**CAR 20:0;OH**

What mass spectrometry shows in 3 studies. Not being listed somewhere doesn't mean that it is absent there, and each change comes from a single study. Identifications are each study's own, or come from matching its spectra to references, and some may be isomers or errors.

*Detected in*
  liver (Mus musculus): 2 studies
  intestinal epithelial cells (Mus musculus): 1 study

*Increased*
  Dars2 knockout vs control, both Dars2 fl/fl mice given tamoxifen [intestinal epithelial cells from the proximal small intestine of adult Dars2 fl/fl mice]: 1200x (n=8)
  high-fat diet vs control diet after lactation, control diet from mother and during lactation [liver of adult male C57BL/6JRcc mice]: 2.3x (n=3)

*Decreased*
  aged (112 weeks) vs young (8 weeks) [liver of male C57BL/6J mice]: 3.5x (n=5)